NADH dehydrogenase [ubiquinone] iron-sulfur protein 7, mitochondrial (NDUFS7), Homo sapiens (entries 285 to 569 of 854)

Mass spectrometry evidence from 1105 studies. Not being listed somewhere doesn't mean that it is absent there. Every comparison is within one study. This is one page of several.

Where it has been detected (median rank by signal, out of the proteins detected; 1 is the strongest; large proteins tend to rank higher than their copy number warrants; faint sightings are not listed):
- stem cell-derived cardiomyocyte aggregates  #1600 of 4000 (1 study)
- BT-549 cells  #2000 of 5900 (4 studies, 1200 to 2600)
- PL-21 cells  #1900 of 5700 (1 study)
- NB4 cells  #2000 of 6000 (1 study)
- white matter  #1500 of 3600 (3 studies, 770 to 1600)
- mature monocyte-derived dendritic cells (Homo sapiens with human herpesvirus 1)  #1600 of 3800 (1 study)
- intracellular in epithelial cells (Pseudomonas aeruginosa with Homo sapiens)  #1700 of 4200 (1 study)
- MIA PaCa-2 cells  #2000 of 6100 (9 studies, middle half 1800 to 3200)
- OCI-AML2 cells  #1900 of 5200 (2 studies, 1800 to 1900)
- placental villi (Homo sapiens with Zika virus)  #1500 of 3200 (1 study)
- HUVEC  #2100 of 6500 (5 studies, 1500 to 2700)
- PC-3 cells  #2100 of 6400 (9 studies, middle half 1600 to 2300)
- pancreatic tumor  #2400 of 8200 (2 studies, 2300 to 2400)
- KCNR cells  #2400 of 8700 (1 study)
- diffuse intrinsic pontine glioma cells  #1300 of 2600 (1 study)
- glioblastoma stem cells  #1300 of 2500 (1 study)
- urinary bladder  #1800 of 4600 (1 study)
- SF188 cells  #1400 of 2800 (1 study)
- HepAD38 cells  #1700 of 4400 (1 study)
- A375 cells  #2000 of 5900 (12 studies, middle half 1700 to 3000)
- KM12L4a cells  #2000 of 5600 (1 study)
- T47D cells  #1900 of 5200 (6 studies, 1300 to 3100)
- THP-1 cells  #2000 of 5500 (14 studies, middle half 1700 to 2700)
- prostate tumor xenograft  #1000 of 1500 (1 study)
- hCMEC/D3 cells  #2000 of 5500 (2 studies, 1800 to 2200)
- HEK293T cells  #2000 of 5500 (40 studies, middle half 1400 to 2500)
- Tig120 fibroblasts  #1600 of 3500 (1 study)
- ascending colon  #1300 of 2300 (1 study)
- keratinocytes  #1700 of 4000 (5 studies, 1300 to 2400)
- double-positive cells  #2000 of 5800 (1 study)
- breast tumor  #1800 of 4700 (4 studies, 570 to 2200)
- gastric cancer cell lines  #2300 of 7500 (1 study)
- giant cell tumor of bone cells  #2300 of 7000 (1 study)
- monocyte-derived macrophages  #2000 of 5700 (7 studies, 1400 to 2900)
- coronary artery endothelial cells  #1900 of 4700 (3 studies, 1700 to 1900)
- A549 cells  #2200 of 6400 (25 studies, middle half 1200 to 2700)
- RD cells  #2400 of 7700 (2 studies, 2100 to 2600)
- bone marrow stromal stem cells  #1600 of 3700 (1 study)
- Huh7 cells (Homo sapiens with SARS coronavirus)  #2200 of 6500 (1 study)
- peripheral blood leukemia cells  #2100 of 5600 (3 studies, 1900 to 2100)
- osteosarcoma cells  #2300 of 7100 (1 study)
- IMR-32 cells  #1500 of 3200 (1 study)
- brainstem organoids  #1500 of 3000 (1 study)
- cytotrophoblast progenitor cells  #1500 of 2900 (1 study)
- naive T cells  #2000 of 5400 (1 study)
- HGEK-16 gingival keratinocytes (Homo sapiens with Aggregatibacter actinomycetemcomitans)  #1600 of 3300 (1 study)
- PeTa cells  #1700 of 3700 (1 study)
- pheochromocytoma cells  #1700 of 3600 (1 study)
- RH36 cells  #1800 of 4300 (1 study)
- skin  #1700 of 3700 (7 studies, 1200 to 2600)
- osteoblasts  #2300 of 7100 (1 study)
- craniopharyngioma  #1700 of 3600 (1 study)
- RERF-LC-KJ cells  #1600 of 3300 (1 study)
- OCI-AML3 cells  #2000 of 5100 (2 studies, 1700 to 2200)
- NB1 cells  #2600 of 8300 (2 studies, 2000 to 3100)
- skin fibroblasts  #1900 of 4400 (5 studies, 760 to 2400)
- glioblastoma cells  #2300 of 6800 (4 studies, 1400 to 3100)
- skull  #2000 of 5100 (1 study)
- HPAC cells  #2200 of 6100 (1 study)
- epidermal keratinocytes  #1600 of 3400 (2 studies, 1500 to 1800)
- mammary xenograft tumor (Homo sapiens with Mus musculus)  #2500 of 8100 (1 study)
- esophagus  #2200 of 5800 (3 studies, 1300 to 2300)
- UMRC-2 cells  #1400 of 2400 (1 study)
- coronary artery smooth muscle cells  #1700 of 3600 (2 studies, 1500 to 1900)
- colon mucosa  #1700 of 3700 (4 studies, 1200 to 2600)
- Ishikawa cells  #2100 of 5400 (2 studies, 1400 to 2800)
- oral squamous cell carcinoma  #1900 of 4600 (1 study)
- MelJuSo cells  #2000 of 5000 (2 studies, 1800 to 2200)
- fibroblasts (Homo sapiens with Human betaherpesvirus 5)  #2400 of 6900 (1 study)
- U-937 cells  #2200 of 6100 (4 studies, 1500 to 3000)
- esophageal epithelium  #1400 of 2500 (1 study)
- neuroepithelial stem cells  #1600 of 3200 (1 study)
- retinal pigment epithelium  #2400 of 7100 (1 study)
- epidermis  #1500 of 2600 (1 study)
- rectal cancer  #1800 of 4000 (1 study)
- bone marrow plasma cells  #2000 of 4900 (2 studies, 1200 to 2900)
- HPNE cells  #2000 of 4900 (1 study)
- placental villi  #1700 of 3200 (1 study)
- microglia  #2500 of 7200 (1 study)
- epidermis of skin equivalent  #1800 of 3700 (1 study)
- intestinal epithelial cell monolayers  #2200 of 5500 (1 study)
- stem cell-derived cerebral organoids  #2200 of 5600 (1 study)
- bone marrow mesenchymal stem cells  #1800 of 4000 (3 studies, 760 to 2300)
- AGS cells  #2100 of 5300 (3 studies, 2000 to 2700)
- DLD-1 cells  #2400 of 6600 (5 studies, 960 to 3200)
- mitral valve  #1600 of 3000 (1 study)
- skin organoid epidermis  #2500 of 7100 (1 study)
- KMS-34 cells  #2000 of 4700 (1 study)
- olfactory mucosa  #1700 of 3300 (1 study)
- iPSC-derived cortical neurons  #2200 of 5500 (2 studies, 2100 to 2200)
- induced hepatocytes  #2300 of 5900 (1 study)
- Mono-Mac-6 cells  #2300 of 6000 (1 study)
- small airway  #1500 of 2600 (1 study)
- B-ALL cells  #1300 of 1800 (1 study)
- regulatory T cells  #1600 of 3100 (1 study)
- KURAMOCHI cells  #2100 of 5100 (1 study)
- muscle-tendon tissue  #1600 of 3000 (1 study)
- breast  #2400 of 6600 (2 studies, 2100 to 2700)
- cancer-associated fibroblasts  #2400 of 6700 (2 studies, 830 to 4000)
- low-grade serous ovarian carcinoma cell lines  #2200 of 5500 (1 study)
- ABC-1 cells  #1700 of 3300 (1 study)
- DU145 cells  #2300 of 6200 (2 studies, 1900 to 2800)
- conventional CD4+ T cells  #1600 of 3000 (1 study)
- glioblastoma primary cells  #1700 of 3200 (1 study)
- Kasumi-1 cells  #2200 of 5200 (2 studies, 1700 to 2600)
- HFFF-TERT fibroblasts (Homo sapiens with human cytomegalovirus)  #2300 of 5800 (1 study)
- blood platelets  #1500 of 2600 (2 studies, 1300 to 1700)
- tonsil  #2100 of 5000 (1 study)
- CD4+CCR6+ T cells  #2100 of 5000 (1 study)
- exocrine pancreas parenchyma  #1500 of 2500 (1 study)
- monocyte-derived mature dendritic cells (Homo sapiens with Human alphaherpesvirus 1)  #1900 of 3900 (1 study)
- pancreatic cancer cells  #2400 of 6300 (3 studies, 1700 to 4300)
- vertebra  #2300 of 5700 (1 study)
- SaOS-2 cells  #2200 of 5400 (2 studies, 1000 to 3500)
- dermal fibroblasts  #2300 of 5800 (7 studies, 1400 to 3000)
- SK-BR-3 cells  #2000 of 4400 (2 studies, 1600 to 2400)
- articular chondrocytes  #2600 of 7200 (1 study)
- bone marrow mesenchymal stromal cells  #2100 of 4800 (2 studies, 1200 to 3100)
- acute myeloid leukemia cells  #2000 of 4300 (1 study)
- Huh7 cells (Homo sapiens with MERS coronavirus)  #2600 of 6900 (1 study)
- HGEK-16 gingival keratinocytes (Homo sapiens with Aggregatibacter aphrophilus)  #1800 of 3300 (1 study)
- MDA-MB-231 cells  #2300 of 5700 (18 studies, middle half 2000 to 3400)
- hESC-derived organoids  #2600 of 7200 (1 study)
- HGEK-16 gingival keratinocytes  #1700 of 3100 (1 study)
- ML-2 cells  #2400 of 5800 (1 study)
- CD34+ bone marrow cells  #2000 of 4100 (1 study)
- TEX cells  #2600 of 6800 (1 study)
- RKO cells  #2300 of 5600 (6 studies, 1000 to 3600)
- differentiated neurons  #1800 of 3200 (1 study)
- HSMM-C3 cells  #2000 of 4100 (1 study)
- RPE1 cells  #2000 of 3800 (4 studies, 1000 to 2500)
- paraganglioma  #1900 of 3500 (1 study)
- SNU-387 cells  #2500 of 6300 (2 studies, 2200 to 2800)
- brain microvascular endothelial cells  #2200 of 4900 (5 studies, 1900 to 2500)
- MOLT-4 cells  #2400 of 5600 (2 studies, 2300 to 2400)
- OECM-1 cells  #2600 of 6700 (1 study)
- skeletal muscle myotubes  #1900 of 3600 (1 study)
- TT cells  #2900 of 8100 (1 study)
- Jurkat cells  #2600 of 6500 (14 studies, middle half 1900 to 3500)
- neural progenitor cells  #2700 of 7300 (3 studies, 1600 to 3700)
- Huh7 cells (Homo sapiens with Severe acute respiratory syndrome coronavirus 2)  #2500 of 5900 (2 studies, 2100 to 2800)
- trophoblast stem cells  #2300 of 5200 (2 studies, 1800 to 2800)
- meibomian gland carcinoma cells  #2000 of 3800 (1 study)
- epithelium overlying fibroblastic foci  #1600 of 2500 (1 study)
- iPS cells  #2000 of 3800 (4 studies, 1900 to 2700)
- OKF6/TERT1 cells  #2100 of 4100 (1 study)
- THP-1 cells (Homo sapiens with Semliki Forest virus)  #2300 of 4900 (1 study)
- mature monocyte-derived dendritic cells (Homo sapiens with human herpesvirus 2)  #2000 of 3800 (1 study)
- HaCaT cells  #3000 of 8400 (3 studies, 1900 to 3400)
- HBEC3-KT cells  #2200 of 4600 (1 study)
- A549 cells (Homo sapiens with Human adenovirus C serotype 5)  #2400 of 5600 (1 study)
- LX-2 cells  #2800 of 7300 (2 studies, 2200 to 3400)
- PNT1A cells  #2400 of 5300 (1 study)
- tumor  #2600 of 6200 (1 study)
- MDA-MB-468 cells  #2600 of 6200 (4 studies, 1700 to 3900)
- peripheral blood mononuclear cells  #2500 of 5900 (5 studies, 910 to 4000)
- placenta barrier model  #2700 of 7000 (1 study)
- chronic lymphocytic leukemia cells  #2000 of 3800 (3 studies, 1200 to 2500)
- HCT116 cells  #2500 of 6000 (25 studies, middle half 1800 to 3000)
- granulosa cells  #2100 of 4000 (4 studies, 1300 to 3200)
- colon submucosa/wall  #1800 of 3000 (1 study)
- HGEK-16 gingival keratinocytes (Homo sapiens with Aggregatibacter aphrophilus with Aggregatibacter actinomycetemcomitans)  #1900 of 3300 (1 study)
- SK-N-BE(2) cells (Homo sapiens with Human alphaherpesvirus 3)  #2500 of 5600 (1 study)
- pelvis  #2400 of 5400 (1 study)
- MAST109 cells  #3100 of 8700 (1 study)
- Caco-2 cells  #2300 of 4900 (4 studies, 1500 to 5100)
- stratum corneum  #2000 of 3500 (1 study)
- skin-derived mast cells  #2100 of 4100 (1 study)
- pancreatic stroma  #2400 of 5300 (1 study)
- SCaBER cells  #2400 of 5400 (1 study)
- ovarian carcinoma  #2200 of 4400 (1 study)
- thyroid gland  #2100 of 4100 (2 studies, 1700 to 2600)
- A673 cells  #2600 of 5900 (2 studies, 2300 to 2900)
- WI-38 cells  #1700 of 2500 (1 study)
- OCI cells  #1700 of 2600 (1 study)
- lung  #3100 of 8800 (3 studies, 1700 to 3400)
- trigeminal ganglion  #1600 of 2300 (1 study)
- ventricular zone  #1700 of 2600 (1 study)
- patient-derived glioblastoma cells  #2100 of 4100 (1 study)
- Calu-3 cells  #2900 of 7400 (2 studies, 1600 to 4200)
- DKFZ-BT40 cells  #2500 of 5600 (1 study)
- ARPE-19 cells  #2700 of 6600 (2 studies, 1800 to 3700)
- internal thoracic artery endothelial cells  #1800 of 3000 (1 study)
- cardiac fibroblasts  #2100 of 3900 (1 study)
- U251 cells  #2500 of 5400 (3 studies, 1800 to 3600)
- iPSC-derived midbrain progenitor cells  #2800 of 6700 (1 study)
- kidney tubular epithelial cells  #3300 of 9200 (1 study)
- endothelial cells  #2200 of 4300 (1 study)
- myospheres  #1700 of 2500 (1 study)
- BT40 cells  #2300 of 4600 (1 study)
- Capan-2 cells  #2400 of 4900 (1 study)
- HBLAK cells  #1700 of 2400 (1 study)
- iPSC-derived podocytes  #2000 of 3400 (1 study)
- 293T cells  #2500 of 5400 (2 studies, 2000 to 3100)
- KYSE-270 cells  #3100 of 8300 (1 study)
- olfactory neuroepithelial cells  #1900 of 2900 (1 study)
- head and neck squamous cell carcinoma tumor  #3300 of 9200 (1 study)
- LGG275 astrocytoma cells  #2500 of 5300 (1 study)
- embryonic stem cells  #2900 of 7100 (6 studies, 1300 to 4200)
- trophectoderm-like cells  #3200 of 8600 (1 study)
- THP-1 macrophages  #2600 of 5500 (5 studies, 1500 to 3100)
- VCaP cells  #2800 of 6300 (2 studies, 2100 to 3400)
- monocytes  #1900 of 2800 (3 studies, 1600 to 1900)
- prostate  #2400 of 4700 (2 studies, 1600 to 3200)
- A549 cells (Homo sapiens with Influenza B virus)  #2600 of 5300 (1 study)
- dermal microvascular endothelial cells  #2900 of 6700 (2 studies, 1900 to 3800)
- H4 neuroglioma cells  #2100 of 3500 (1 study)
- DKFZ-BT66 cells  #2700 of 5700 (1 study)
- SK-N-SH cells (Homo sapiens with Severe acute respiratory syndrome coronavirus 2)  #2400 of 4600 (1 study)
- 293T cells (Homo sapiens with Severe acute respiratory syndrome coronavirus 2)  #3100 of 7600 (1 study)
- iPSC-derived cardiac cells  #2900 of 6800 (1 study)
- THP-1 cells (Homo sapiens with Mycobacterium marinum)  #2000 of 3100 (1 study)
- skin mast cells  #1900 of 2900 (1 study)
- NCH82 cells  #1800 of 2600 (1 study)
- Huh7 xenograft tumor (Homo sapiens with Mus musculus)  #2400 of 4400 (1 study)
- HaCaT cells (Homo sapiens with Human alphaherpesvirus 1)  #2900 of 6600 (1 study)
- HFFF-TERT fibroblasts (Homo sapiens with Human betaherpesvirus 5)  #3200 of 7800 (1 study)
- monocyte-derived mature dendritic cells  #2200 of 3900 (1 study)
- BT-474 cells  #2700 of 5600 (3 studies, 1900 to 2900)
- SNU-C5 cells (Homo sapiens with Escherichia coli)  #3500 of 9100 (1 study)
- T-ALL cells  #3100 of 7500 (1 study)
- SUP-T1 cells  #2000 of 3100 (1 study)
- RPTEC/TERT1 cells  #2300 of 4000 (1 study)
- LPS141 cells  #3000 of 6600 (1 study)
- dermal lymphatic endothelial cells  #2500 of 4600 (1 study)
- A549-ACE2 cells (Homo sapiens with Severe acute respiratory syndrome coronavirus 2)  #2600 of 5200 (3 studies, 1600 to 2700)
- HFF-1 cells  #2700 of 5400 (3 studies, 1300 to 2700)
- HK-2 cells (Homo sapiens with Severe acute respiratory syndrome coronavirus 2)  #2400 of 4300 (1 study)
- HFFF2 cells  #3000 of 6700 (1 study)
- A-498 cells  #3200 of 7400 (1 study)
- CD34+ hematopoietic stem/progenitor cells  #3100 of 7000 (1 study)
- hepatocyte-like cells  #2100 of 3300 (1 study)
- A549-ACE2 cells  #2700 of 5100 (3 studies, 1400 to 2700)
- cultured adipocytes  #2900 of 6000 (1 study)
- Ewing sarcoma cells  #3200 of 7300 (1 study)
- U2OS cells  #3000 of 6400 (13 studies, middle half 2000 to 3200)
- CCRF-CEM cells  #2300 of 3600 (1 study)
- AC16 cells (Homo sapiens with Severe acute respiratory syndrome coronavirus 2)  #2500 of 4400 (1 study)
- SNU-C5 cells  #3400 of 8000 (1 study)
- Mast97 cells  #3500 of 8700 (1 study)
- 143B cells  #2500 of 4500 (1 study)
- glioblastoma tumor  #2100 of 3100 (1 study)
- mature monocyte-derived dendritic cells  #2300 of 3800 (1 study)
- ovarian tumor  #3200 of 7300 (3 studies, 1300 to 3200)
- adipose tissue mast cells  #2100 of 3000 (1 study)
- SUM159PT cells  #2800 of 5600 (5 studies, 1900 to 3200)
- iPSC-derived neural cells  #3500 of 8300 (1 study)
- HSB-2 cells  #2200 of 3300 (1 study)
- cancer cell lines  #3200 of 6900 (2 studies, 2200 to 4200)
- aortic smooth muscle cells  #2800 of 5300 (1 study)
- A549-hACE2 cells  #3100 of 6700 (1 study)
- Calu-3 cells (Homo sapiens with Severe acute respiratory syndrome coronavirus 2)  #3300 of 7400 (4 studies, 1600 to 4700)
- EBC-1 cells  #3200 of 7100 (1 study)
- LM3 cells  #2800 of 5300 (1 study)
- HPAF-II cells  #2700 of 4900 (1 study)
- mesenchymal stem cells  #2700 of 4800 (4 studies, 900 to 4100)
- UM-UC-3 cells  #2800 of 5200 (1 study)
- SK-HEP-1 cells  #2300 of 3600 (1 study)
- HEK293A cells  #2600 of 4400 (1 study)
- MEL202 R625G-DEG cells  #3500 of 7900 (1 study)
- monocyte-derived mature dendritic cells (Homo sapiens with Human alphaherpesvirus 2)  #2400 of 3900 (1 study)
- OE19 cells  #2200 of 3200 (1 study)
- A549-ACE2 cells (Homo sapiens with Severe acute respiratory syndrome-related coronavirus)  #2700 of 4800 (1 study)
- hepatic progenitor cells  #2300 of 3400 (1 study)
- NCI-H929 cells  #3600 of 8500 (1 study)
- Ewing sarcoma xenograft tumors (Homo sapiens with Mus musculus)  #2900 of 5600 (1 study)
- KARPAS-45 cells  #2300 of 3400 (1 study)
- lung microvascular endothelial cells  #2700 of 4600 (1 study)
- renal proximal tubular epithelial cells  #3400 of 7500 (1 study)
- 2102Ep cells  #2200 of 3200 (1 study)
- A549-hACE2 cells (Homo sapiens with Severe acute respiratory syndrome coronavirus 2)  #3200 of 6700 (1 study)
- A549 cells (Homo sapiens with Simian adenovirus Y25 with Severe acute respiratory syndrome coronavirus 2)  #3200 of 6400 (1 study)
- HFFF2 cells (Homo sapiens with Human betaherpesvirus 5)  #3300 of 6800 (1 study)
- WaGa cells (Homo sapiens with Merkel cell polyomavirus)  #2500 of 4000 (1 study)
- urothelial tumoroids  #2500 of 3800 (1 study)
- OVCAR-8 cells  #3100 of 6000 (1 study)
- MUTZ-3 cells  #2600 of 4200 (1 study)
- urothelial tumor cells  #2500 of 3700 (1 study)
- bladder cancer cell lines  #2800 of 4900 (1 study)
- naive pluripotent stem cells  #2700 of 4300 (1 study)
- synovial fibroblasts  #3100 of 6000 (1 study)
- ChiPS4 cells  #2500 of 3900 (1 study)
- HMC3 cells  #3700 of 8100 (2 studies, 2100 to 5200)
- Expi293F cells  #2400 of 3400 (1 study)
- BT-20 cells  #3700 of 8100 (1 study)